Chaetomium thermophilum Putative heat shock protein (CTHT_0008010)

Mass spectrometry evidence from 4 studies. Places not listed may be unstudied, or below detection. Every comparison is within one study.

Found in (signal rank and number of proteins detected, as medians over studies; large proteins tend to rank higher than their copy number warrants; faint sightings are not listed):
cultured cells | #240 of 5000 (1 study)
mycelium | #430 of 3700 (1 study)

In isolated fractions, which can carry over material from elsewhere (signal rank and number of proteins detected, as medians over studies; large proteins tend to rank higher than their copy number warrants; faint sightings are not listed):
cultured cells, high-molecular-weight SEC fractions | #330 of 3000 (1 study)

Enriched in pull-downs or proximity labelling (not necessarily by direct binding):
SND3-TwinStrep/CCDC47-FLAG pull-down vs wild-type control pull-down — anti-FLAG pull-downs from Chaetomium thermophilum membranes — 2.4x (n=4)
SND3-TwinStrep/CCDC47-FLAG pull-down vs wild-type control pull-down, both in the ribosome-pellet fraction — ribosome-pellet fraction of anti-FLAG pull-downs from Chaetomium thermophilum membranes — 2.5x (n=4)